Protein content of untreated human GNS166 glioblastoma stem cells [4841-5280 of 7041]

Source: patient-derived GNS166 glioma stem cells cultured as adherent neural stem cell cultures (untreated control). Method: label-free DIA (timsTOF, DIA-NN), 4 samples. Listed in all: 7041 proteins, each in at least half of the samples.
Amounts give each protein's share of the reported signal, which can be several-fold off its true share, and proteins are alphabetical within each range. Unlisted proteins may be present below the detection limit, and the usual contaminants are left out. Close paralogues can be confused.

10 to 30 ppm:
AATF [Q9NY61]; ABHD6 [Q9BV23]; ABL2 [P42684]; ABLIM1 [O14639]; ABRAXAS1 [Q6UWZ7]; ABT1 [Q9ULW3]; ACOT13 [Q9NPJ3]; ACSS3 [Q9H6R3]; ACTR5 [Q9H9F9]; AEBP2 [Q6ZN18]; AGFG2 [O95081]; AGTRAP [Q6RW13]; AJUBA [Q96IF1]; AKAP9 [Q99996]; AKTIP [Q9H8T0]; ALDH16A1 [Q8IZ83]; ALG12 [Q9BV10]; ALKBH6 [Q3KRA9]; AP1S1 [P61966]; AP5Z1 [O43299]; APAF1 [O14727]; ARFRP1 [Q13795]; ARHGAP10 [A1A4S6]; ARHGEF26 [Q96DR7].
ARHGEF6 [Q15052]; ARL6IP4 [Q66PJ3]; ARVCF [O00192]; ASF1A [Q9Y294]; ATG4B [Q9Y4P1]; ATM [Q13315]; AVEN [Q9NQS1]; B4GAT1 [O43505]; BBS9 [Q3SYG4]; BBX [Q8WY36]; BCAP29 [Q9UHQ4]; BCAR3 [O75815]; BCAS3 [Q9H6U6]; BCL10 [O95999]; BCL7C [Q8WUZ0]; BRD1 [O95696]; BRD8 [Q9H0E9]; BRK1 [Q8WUW1]; BRPF3 [Q9ULD4]; BRSK2 [Q8IWQ3]; BTBD2 [Q9BX70]; BUD23 [O43709]; C19orf53 [Q9UNZ5]; C1GALT1 [Q9NS00].
C1GALT1C1 [Q96EU7]; C2CD4C [Q8TF44]; C7orf25 [Q9BPX7]; CAMSAP1 [Q5T5Y3]; CASP9 [P55211]; CBX8 [Q9HC52]; CCDC134 [Q9H6E4]; CCDC59 [Q9P031]; CCM2 [Q9BSQ5]; CCNE1 [P24864]; CCNT1 [O60563]; CCNY [Q8ND76]; CDCA5 [Q96FF9]; CDK5RAP2 [Q96SN8]; CDKN1A [P38936]; CENPC [Q03188]; CENPO [Q9BU64]; CFAP298 [P57076]; CHCHD1 [Q96BP2]; CHCHD4 [Q8N4Q1]; CHMP1B [Q7LBR1]; CIAO2A [Q9H5X1]; CIC [Q96RK0]; CLDND1 [Q9NY35].
CLEC16A [Q2KHT3]; CLOCK [O15516]; CNNM3 [Q8NE01]; CNOT11 [Q9UKZ1]; CNOT2 [Q9NZN8]; CNOT4 [O95628]; CNTNAP1 [P78357]; COBL [O75128]; COLGALT2 [Q8IYK4]; CPVL [Q9H3G5]; CRLF3 [Q8IUI8]; CROT [Q9UKG9]; CTNNA2 [P26232]; CTNNAL1 [Q9UBT7]; CTSL [P07711]; CTU1 [Q7Z7A3]; CUX1 [P39880]; CWC27 [Q6UX04]; CXXC1 [Q9P0U4]; CYP20A1 [Q6UW02]; CYP2J2 [P51589]; CYP4V2 [Q6ZWL3]; DAAM1 [Q9Y4D1]; DCTN6 [O00399].
DDX10 [Q13206]; DDX51 [Q8N8A6]; DDX52 [Q9Y2R4]; DDX60 [Q8IY21]; DENND4B [O75064]; DENND6A [Q8IWF6]; DGKE [P52429]; DHPS [P49366]; DLG5 [Q8TDM6]; DMAC1 [Q96GE9]; DNAJB12 [Q9NXW2]; DNAJC21 [Q5F1R6]; DNAJC5 [Q9H3Z4]; DNMT3A [Q9Y6K1]; DOCK6 [Q96HP0]; DPH5 [Q9H2P9]; DPP7 [Q9UHL4]; DSN1 [Q9H410]; DTNBP1 [Q96EV8]; DUS1L [Q6P1R4]; EFR3A [Q14156]; ELOF1 [P60002]; EPB41L5 [Q9HCM4]; EPG5 [Q9HCE0].
EPHB2 [P29323]; ERG28 [Q9UKR5]; ERGIC2 [Q96RQ1]; ERGIC3 [Q9Y282]; ESPL1 [Q14674]; EXD2 [Q9NVH0]; EZH2 [Q15910]; F3 [P13726]; FAAP100 [Q0VG06]; FAM111A [Q96PZ2]; FAM118A [Q9NWS6]; FAM118B [Q9BPY3]; FAM120B [Q96EK7]; FAM169A [Q9Y6X4]; FAM177A1 [Q8N128]; FAM8A1 [Q9UBU6]; FBXO38 [Q6PIJ6]; FCF1 [Q9Y324]; FCHO2 [Q0JRZ9]; FER [P16591]; FOXRED1 [Q96CU9]; FRMD8 [Q9BZ67]; FUT11 [Q495W5]; FZR1 [Q9UM11].
G6PC3 [Q9BUM1]; GAS2L2 [Q8NHY3]; GAS2L3 [Q86XJ1]; GGA1 [Q9UJY5]; GLCCI1 [Q86VQ1]; GLCE [O94923]; GLRX5 [Q86SX6]; GMEB1 [Q9Y692]; GNB5 [O14775]; GOPC [Q9HD26]; GPN2 [Q9H9Y4]; GPR107 [Q5VW38]; GPR108 [Q9NPR9]; GPRASP2 [Q96D09]; GRAMD1A [Q96CP6]; GRK6 [P43250]; GSTT1 [P30711]; GSTZ1 [O43708]; GTF2H1 [P32780]; GTPBP8 [Q8N3Z3]; GUK1 [Q16774]; GULP1 [Q9UBP9]; HAUS2 [Q9NVX0]; HDAC3 [O15379].
HDAC7 [Q8WUI4]; HDAC8 [Q9BY41]; HEATR5A [Q86XA9]; HECTD3 [Q5T447]; HECTD4 [Q9Y4D8]; HELZ [P42694]; HERPUD2 [Q9BSE4]; HIP1 [O00291]; HPS3 [Q969F9]; HS1BP3 [Q53T59]; HSBP1 [O75506]; HTRA2 [O43464]; HYPK [Q9NX55]; INO80 [Q9ULG1]; INTS8 [Q75QN2]; IRF2BP2 [Q7Z5L9]; KCNK1 [O00180]; KCNN4 [O15554]; KIF13A [Q9H1H9]; KIFAP3 [Q92845]; KLHDC4 [Q8TBB5]; KRT8 [P05787]; L3MBTL3 [Q96JM7]; LACTB2 [Q53H82].
LATS1 [O95835]; LETMD1 [Q6P1Q0]; LGMN [Q99538]; LIX1L [Q8IVB5]; LMTK2 [Q8IWU2]; LRRC58 [Q96CX6]; LTV1 [Q96GA3]; MAD1L1 [Q9Y6D9]; MALSU1 [Q96EH3]; MAN2B2 [Q9Y2E5]; MAP2K7 [O14733]; MAZ [P56270]; MBTPS2 [O43462]; MCL1 [Q07820]; MED13 [Q9UHV7]; MED28 [Q9H204]; MED6 [O75586]; METTL5 [Q9NRN9]; METTL9 [Q9H1A3]; MFAP5 [Q13361]; MFHAS1 [Q9Y4C4]; MGMT [P16455]; MLST8 [Q9BVC4]; MMS22L [Q6ZRQ5].
MOB3C [Q70IA8]; MOCS2 [O96007]; MORF4L2 [Q15014]; MRGBP [Q9NV56]; MRI1 [Q9BV20]; MRM1 [Q6IN84]; MRM2 [Q9UI43]; MRPL50 [Q8N5N7]; MRPL51 [Q4U2R6]; MRPS12 [O15235]; MTFR1 [Q15390]; MTG1 [Q9BT17]; MTPN [P58546]; NAA16 [Q6N069]; NAA80 [Q93015]; NAPG [Q99747]; NAT14 [Q8WUY8]; NAV2 [Q8IVL1]; NBEAL1 [Q6ZS30]; NCK2 [O43639]; NDRG1 [Q92597]; NDUFAF1 [Q9Y375]; NDUFB3 [O43676]; NDUFS4 [O43181].
NECAP2 [Q9NVZ3]; NECTIN1 [Q15223]; NEDD4 [P46934]; NEMF [O60524]; NHSL1 [Q5SYE7]; NKIRAS1 [Q9NYS0]; NOL8 [Q76FK4]; NSUN5 [Q96P11]; NUDT8 [Q8WV74]; NUFIP1 [Q9UHK0]; NVL [O15381]; OARD1 [Q9Y530]; ORMDL3 [Q8N138]; OSBPL2 [Q9H1P3]; OTUD5 [Q96G74]; OVCA2 [Q8WZ82]; P3H4 [Q92791]; PAFAH2 [Q99487]; PAK1 [Q13153]; PARL [Q9H300]; PCCB [P05166]; PCIF1 [Q9H4Z3]; PDCD2L [Q9BRP1]; PDF [Q9HBH1].
PDXP [Q96GD0]; PFKFB2 [O60825]; PHAF1 [Q9BSU1]; PHKA1 [P46020]; PHLPP2 [Q6ZVD8]; PI4K2B [Q8TCG2]; PIH1D1 [Q9NWS0]; PIK3CA [P42336]; PIKFYVE [Q9Y2I7]; PKP2 [Q99959]; PLEKHF2 [Q9H8W4]; PLEKHG1 [Q9ULL1]; PLEKHG3 [A1L390]; PLEKHH3 [Q7Z736]; PLXNB1 [O43157]; PLXND1 [Q9Y4D7]; POGLUT1 [Q8NBL1]; POLG [P54098]; POLR2J [P52435]; POLR3A [O14802]; POLR3C [Q9BUI4]; POMGNT1 [Q8WZA1]; POMT1 [Q9Y6A1]; POU2F1 [P14859].
PPIL2 [Q13356]; PPIL3 [Q9H2H8]; PPL [O60437]; PPP2CB [P62714]; PPP2R3A [Q06190]; PRH1 [P02810]; PRORP [O15091]; PRTFDC1 [Q9NRG1]; PRUNE1 [Q86TP1]; PRUNE2 [Q8WUY3]; PRX [Q9BXM0]; PSD3 [Q9NYI0]; PTMS [P20962]; PTPRK [Q15262]; PUS7L [Q9H0K6]; QRSL1 [Q9H0R6]; RAB11FIP5 [Q9BXF6]; RABEP2 [Q9H5N1]; RAD54L2 [Q9Y4B4]; RAP2A [P10114]; RAP2C [Q9Y3L5]; RASAL2 [Q9UJF2]; RBIS [Q8N0T1]; RBL2 [Q08999].
RBM19 [Q9Y4C8]; RBMX2 [Q9Y388]; RBMXL1 [Q96E39]; RBP1 [P09455]; RBP7 [Q96R05]; RDH10 [Q8IZV5]; RDH13 [Q8NBN7]; RGS12 [O14924]; RHPN2 [Q8IUC4]; RMND5A [Q9H871]; RNASEH2B [Q5TBB1]; RNF121 [Q9H920]; RNF167 [Q9H6Y7]; RP9 [Q8TA86]; RPAP2 [Q8IXW5]; RSF1 [Q96T23]; RUSF1 [Q96GQ5]; RWDD2B [P57060]; SAMD9 [Q5K651]; SCAP [Q12770]; SCRN3 [Q0VDG4]; SDC2 [P34741]; SDF2L1 [Q9HCN8]; SDSL [Q96GA7].
SEC14L1 [Q92503]; SEC22A [Q96IW7]; SELENOF [O60613]; SEPTIN8 [Q92599]; SH2D4A [Q9H788]; SH3BGRL [O75368]; SH3BP2 [P78314]; SH3BP5L [Q7L8J4]; SH3D19 [Q5HYK7]; SIAE [Q9HAT2]; SLAIN1 [Q8ND83]; SLC15A4 [Q8N697]; SLC25A51 [Q9H1U9]; SLC30A1 [Q9Y6M5]; SLC49A4 [Q96SL1]; SLC4A8 [Q2Y0W8]; SMARCAL1 [Q9NZC9]; SMC6 [Q96SB8]; SMIM12 [Q96EX1]; SMYD2 [Q9NRG4]; SMYD5 [Q6GMV2]; SNIP1 [Q8TAD8]; SNRNP27 [Q8WVK2]; SNX13 [Q9Y5W8].
SNX30 [Q5VWJ9]; SNX33 [Q8WV41]; SPDL1 [Q96EA4]; SPOP [O43791]; SPR [P35270]; SPRY4 [Q9C004]; SPRYD4 [Q8WW59]; STARD3NL [O95772]; STK25 [O00506]; STX17 [P56962]; STX3 [Q13277]; SUPT7L [O94864]; SUV39H1 [O43463]; SUV39H2 [Q9H5I1]; SYDE1 [Q6ZW31]; SYF2 [O95926]; SYNPO [Q8N3V7]; SYNPO2 [Q9UMS6]; SYTL5 [Q8TDW5]; SZT2 [Q5T011]; TADA1 [Q96BN2]; TAF12 [Q16514]; TAF4 [O00268]; TAX1BP1 [Q86VP1].
TGFBRAP1 [Q8WUH2]; TGS1 [Q96RS0]; THAP12 [O43422]; THNSL1 [Q8IYQ7]; THOC5 [Q13769]; TIAM1 [Q13009]; TIMM22 [Q9Y584]; TIMP1 [P01033]; TLCD4 [Q96MV1]; TLN2 [Q9Y4G6]; TMEM161A [Q9NX61]; TMEM184C [Q9NVA4]; TMEM41A [Q96HV5]; TMEM63B [Q5T3F8]; TOPBP1 [Q92547]; TPCN1 [Q9ULQ1]; TRAPPC10 [P48553]; TRAPPC6B [Q86SZ2]; TRAPPC9 [Q96Q05]; TRIM27 [P14373]; TRIM3 [O75382]; TRPC4AP [Q8TEL6]; TSPAN6 [O43657]; TTC38 [Q5R3I4].
TTC7B [Q86TV6]; TTK [P33981]; TXNDC15 [Q96J42]; UACA [Q9BZF9]; UBE2E2 [Q96LR5]; UNC93B1 [Q9H1C4]; UQCC2 [Q9BRT2]; USP22 [Q9UPT9]; UTP23 [Q9BRU9]; UTP25 [Q68CQ4]; UVRAG [Q9P2Y5]; VEZT [Q9HBM0]; VPS26C [O14972]; VPS8 [Q8N3P4]; WASF1 [Q92558]; WDR20 [Q8TBZ3]; WDR45 [Q9Y484]; WDR89 [Q96FK6]; WEE1 [P30291]; WRAP53 [Q9BUR4]; WRAP73 [Q9P2S5]; WWOX [Q9NZC7]; XPNPEP3 [Q9NQH7]; XPR1 [Q9UBH6].
ZBTB20 [Q9HC78]; ZCCHC10 [Q8TBK6]; ZFAND6 [Q6FIF0]; ZFYVE16 [Q7Z3T8]; ZNF22 [P17026]; ZNF318 [Q5VUA4]; ZNF644 [Q9H582]; ZNF830 [Q96NB3].